Protein abundance in unstimulated human T24 bladder carcinoma cells (rows 1–237 of 9752)

T24 is a human urinary bladder carcinoma cell line. Whole-cell lysates of unstimulated cells, serum-starved for 4 hours after 48 hours without a medium change, were analysed by single-shot label-free mass spectrometry as part of a 33-cell-line proteome atlas.

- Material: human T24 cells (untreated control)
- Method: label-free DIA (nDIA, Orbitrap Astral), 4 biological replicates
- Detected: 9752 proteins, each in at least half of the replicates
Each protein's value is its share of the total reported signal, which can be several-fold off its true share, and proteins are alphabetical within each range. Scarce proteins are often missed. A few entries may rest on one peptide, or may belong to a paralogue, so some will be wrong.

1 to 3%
- ACTB [P60709]
- EEF1A1 [P68104]
- H2AC4/H2AC25 [P04908]
- H2BC12L [P57053]
- H4C1 [P62805]

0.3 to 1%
- ANXA2 [P07355]
- ENO1 [P06733]
- GAPDH [P04406]
- H1-3 [P16402]
- H1-5 [P16401]
- H2BC21 [Q16778]
- H3C1 [P68431]
- HSP90AB1 [P08238]
- HSPA8 [P11142]
- KRT7 [P08729]
- PFN1 [P07737]
- PKM [P14618]
- PPIA [P62937]
- PRDX1 [Q06830]
- RPL22 [P35268]
- TUBA1B [P68363]
- TUBB4B [P68371]
- YWHAB [P31946]

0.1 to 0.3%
- ACTG1 [P63261]
- ACTN1 [P12814]
- AHCY [P23526]
- AHNAK [Q09666]
- ALDOA [P04075]
- ANXA1 [P04083]
- ANXA5 [P08758]
- ATP5F1A [P25705]
- CALML3 [P27482]
- CFL1 [P23528]
- CLIC1 [O00299]
- CLTC [Q00610]
- CSE1L [P55060]
- EEF1D [P29692]
- EEF2 [P13639]
- EIF4A2 [Q14240]
- EIF5A [P63241]
- ENO3 [P13929]
- FLNA [P21333]
- FLNB [O75369]
- GSTO1 [P78417]
- GSTP1 [P09211]
- H1-4 [P10412]
- H2AC21 [Q8IUE6]
- H2AZ1/H2AZ2 [P0C0S5]
- HMGB1 [P09429]
- HNRNPA1 [P09651]
- HNRNPA2B1 [P22626]
- HNRNPC [P07910]
- HNRNPCL3/HNRNPCL4 [B7ZW38]
- HNRNPK [P61978]
- HNRNPU [Q00839]
- HSP90AA1 [P07900]
- HSP90B1 [P14625]
- HSPA1A/HSPA1B [P0DMV8]
- HSPA5 [P11021]
- HSPA9 [P38646]
- HSPD1 [P10809]
- HSPE1 [P61604]
- ILF2 [Q12905]
- ITGB6 [P18564]
- KRT18 [P05783]
- KRT19 [P08727]
- KRT6A [P02538]
- KRT8 [P05787]
- LDHA [P00338]
- LDHB [P07195]
- LGALS1 [P09382]
- MYH14 [Q7Z406]
- MYH9 [P35579]
- NCL [P19338]
- NME2 [P22392]
- NPM1 [P06748]
- P4HB [P07237]
- PABPC1 [P11940]
- PCBP1 [Q15365]
- PDIA3 [P30101]
- PGK1 [P00558]
- PHGDH [O43175]
- PPIB [P23284]
- PRDX6 [P30041]
- PYGM [P11217]
- RAB1B [Q9H0U4]
- RACK1 [P63244]
- RAN [P62826]
- RDX [P35241]
- RPL12 [P30050]
- RPL13 [P26373]
- RPL13A [P40429]
- RPL14 [P50914]
- RPL18 [Q07020]
- RPL19 [P84098]
- RPL27A [P46776]
- RPL31 [P62899]
- RPL4 [P36578]
- RPL7 [P18124]
- RPL7A [P62424]
- RPLP0 [P05388]
- RPLP1 [P05386]
- RPLP2 [P05387]
- RPS13 [P62277]
- RPS14 [P62263]
- RPS16 [P62249]
- RPS25 [P62851]
- RPS27A [P62979]
- RPS3 [P23396]
- RPS4X [P62701]
- RPS8 [P62241]
- RPS9 [P46781]
- RPSA [P08865]
- SLC25A5 [P05141]
- SRSF3 [P84103]
- TAF15 [Q92804]
- TALDO1 [P37837]
- TPI1 [P60174]
- TPM3 [P06753]
- TRAP1 [Q12931]
- TUBA3C/TUBA3D [P0DPH7]
- TUBB [P07437]
- TUBB6 [Q9BUF5]
- TXN [P10599]
- TXNDC5 [Q8NBS9]
- VCP [P55072]
- VDAC1 [P21796]
- YBX1 [P67809]
- YWHAE [P62258]
- YWHAZ [P63104]

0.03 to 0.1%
- ACAT2 [Q9BWD1]
- ANXA6 [P08133]
- ARF3 [P61204]
- ARPC4 [P59998]
- ATP5F1B [P06576]
- C1QBP [Q07021]
- CAP1 [Q01518]
- CAPZA1 [P52907]
- CCT2 [P78371]
- CCT4 [P50991]
- CCT6A [P40227]
- CCT6B [Q92526]
- CD44 [P16070]
- CNN2 [Q99439]
- COTL1 [Q14019]
- CRIP2 [P52943]
- CS [O75390]
- CSTB [P04080]
- DDX39A [O00148]
- DDX5 [P17844]
- DHX9 [Q08211]
- EEF1G [P26641]
- EIF4A1 [P60842]
- EIF6 [P56537]
- FKBP1A [P62942]
- FLNC [Q14315]
- FSCN1 [Q16658]
- G6PD [P11413]
- GANAB [Q14697]
- GDI2 [P50395]
- GNAI1 [P63096]
- HMGA1 [P17096]
- HMGB2 [P26583]
- HMGB3 [O15347]
- HNRNPA3 [P51991]
- HNRNPD [Q14103]
- HNRNPM [P52272]
- HSPB1 [P04792]
- IQGAP1 [P46940]
- LMNA [P02545]
- MACROH2A1 [O75367]
- MAT2A [P31153]
- MDH1 [P40925]
- MDH2 [P40926]
- MIF [P14174]
- MT-ATP6 [P00846]
- MTHFD1 [P11586]
- MYH10 [P35580]
- MYL6B [P14649]
- NACA [E9PAV3]
- NAP1L1 [P55209]
- PA2G4 [Q9UQ80]
- PABPN1 [Q86U42]
- PAICS [P22234]
- PCBP2 [Q15366]
- PDIA6 [Q15084]
- PEBP1 [P30086]
- PGAM1 [P18669]
- PHB1 [P35232]
- PHB2 [Q99623]
- PKLR [P30613]
- PRDX2 [P32119]
- PRDX5 [P30044]
- PSAT1 [Q9Y617]
- PSMA5 [P28066]
- PSMA8 [Q8TAA3]
- RAB7A [P51149]
- RPL10A [P62906]
- RPL15 [P61313]
- RPL17 [P18621]
- RPL21 [P46778]
- RPL23A [P62750]
- RPL26 [P61254]
- RPL27 [P61353]
- RPL35 [P42766]
- RPL6 [Q02878]
- RPL8 [P62917]
- RPS11 [P62280]
- RPS15A [P62244]
- RPS18 [P62269]
- RPS19 [P39019]
- RPS2 [P15880]
- RPS20 [P60866]
- RPS26 [P62854]
- RPS3A [P61247]
- RPS7 [P62081]
- S100A13 [Q99584]
- S100A6 [P06703]
- SFPQ [P23246]
- SLC3A2 [P08195]
- SOD1 [P00441]
- STIP1 [P31948]
- STMN1 [P16949]
- SUMO2 [P61956]
- TAGLN2 [P37802]
- TCP1 [P17987]
- TGM2 [P21980]
- TKT [P29401]
- TMPO [P42166]
- TPD52L2 [O43399]
- TPM4 [P67936]
- TUBB2A [Q13885]
- UBE2NL [Q5JXB2]
- VCL [P18206]
- VDAC2 [P45880]
- WDR1 [O75083]
- XRCC5 [P13010]

Keratins 7, 8, 18 and 19 rank among the abundant proteins, consistent with a urothelial epithelial origin, alongside histones, actin, tubulins and glycolytic enzymes. Peptides shared between close paralogs can be credited to an unexpected family member.